== Nup214 – Nucleoporin 214, Rattus norvegicus ==

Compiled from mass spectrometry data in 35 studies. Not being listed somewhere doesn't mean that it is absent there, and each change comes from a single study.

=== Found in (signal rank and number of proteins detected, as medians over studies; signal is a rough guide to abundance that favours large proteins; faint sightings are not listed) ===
- R28 cells  rank 980 of 4200 (1 study)
- Sertoli cells  rank 1000 of 4400 (1 study)
- spermatocytes  rank 1100 of 4300 (1 study)
- spermatids  rank 1100 of 4200 (1 study)
- neurointermediate lobe of pituitary  rank 1500 of 7400 (2 studies, 1500 to 1600)
- thymus  rank 1100 of 3800 (1 study)
- atrial cardiomyocytes  rank 1500 of 4400 (1 study)
- heart primordium  rank 2100 of 7200 (1 study)
- RCS cells  rank 1500 of 3400 (1 study)
- INS-1 cells  rank 1800 of 5000 (1 study)
- spinal cord  rank 2200 of 6900 (2 studies, 1400 to 3000)
- INS-1E cells  rank 2200 of 6300 (2 studies, 1700 to 2600)
- astrocytes  rank 1700 of 3700 (1 study)
- NR8383 cells  rank 2200 of 6000 (1 study)
- primitive heart tube  rank 2500 of 7100 (1 study)
- cerebellum molecular layer  rank 2100 of 5100 (1 study)
- bone marrow mesenchymal stromal cells  rank 2600 of 7300 (1 study)
- heart  rank 2600 of 6500 (2 studies, 2200 to 2900)
- cardiomyocyte-neuron co-culture  rank 1600 of 2500 (1 study)
- kidney  rank 2900 of 7600 (2 studies, 2600 to 3200)
- cultured neuronal cells  rank 2700 of 6300 (1 study)
- cardiomyocytes  rank 2400 of 4700 (2 studies, 2000 to 2700)
- submandibular gland  rank 2400 of 4700 (1 study)
- prostate  rank 2200 of 3900 (1 study)
- liver  rank 2800 of 5900 (2 studies, 2500 to 3000)
- cerebellar white matter  rank 2700 of 4900 (1 study)
- right atrium  rank 3100 of 5700 (1 study)
- left atrium  rank 3100 of 5600 (1 study)
- hippocampus  rank 3700 of 8000 (3 studies, 3000 to 4200)
- left ventricle  rank 3100 of 5400 (1 study)
- right ventricle  rank 3300 of 5300 (1 study)
- testis  rank 3500 of 5600 (1 study)
- frontal cortex  rank 3800 of 6700 (1 study)
- glomerulus  rank 3700 of 6200 (1 study)
- kidney tubules  rank 3700 of 5900 (1 study)

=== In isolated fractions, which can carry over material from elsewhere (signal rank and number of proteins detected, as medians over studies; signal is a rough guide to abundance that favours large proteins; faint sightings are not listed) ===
- INS-1E cells, nucleus  rank 420 of 9300 (1 study)

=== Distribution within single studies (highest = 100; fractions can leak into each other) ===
- fractions of INS-1E cells: nucleus 100, whole 7, cytoplasm 6, membranes 1

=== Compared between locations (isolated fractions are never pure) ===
- Rattus norvegicus INS-1E cells | cytoplasm vs total lysate | 1.5× lower (n=3)
- Rattus norvegicus INS-1E cells | membrane fraction vs total lysate | 8.3× lower (n=3)
- Rattus norvegicus INS-1E cells | nucleus vs total lysate | 15× higher (n=3)

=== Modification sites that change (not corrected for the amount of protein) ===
- S917 phosphorylation (D4ACK1): differentiated rat L6 myotubes | hyperosmotic stress vs untreated | 1.9× higher (n=3)